Title: Zinc finger and SCAN domain containing 26 (Zscan26) in Rattus norvegicus [A0ABK0L057]

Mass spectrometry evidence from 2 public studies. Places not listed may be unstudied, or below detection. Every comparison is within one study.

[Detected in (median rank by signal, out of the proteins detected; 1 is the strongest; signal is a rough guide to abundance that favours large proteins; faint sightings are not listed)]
• INS-1E cells — no. 5700 of 10000 (1 study)
• heart primordium — no. 4900 of 7200 (1 study)

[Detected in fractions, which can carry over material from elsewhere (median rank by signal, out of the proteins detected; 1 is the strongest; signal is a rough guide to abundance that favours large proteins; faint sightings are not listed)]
• INS-1E cells, nucleus — no. 2400 of 9300 (1 study)

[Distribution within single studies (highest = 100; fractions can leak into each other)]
• fractions of INS-1E cells: nucleus 100, membranes 31, whole 19, cytoplasm 7

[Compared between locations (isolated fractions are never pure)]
• Rattus norvegicus INS-1E cells; cytoplasm vs total lysate: 3.7-fold lower (n=3)
• Rattus norvegicus INS-1E cells; nucleus vs total lysate: 4.9-fold higher (n=3)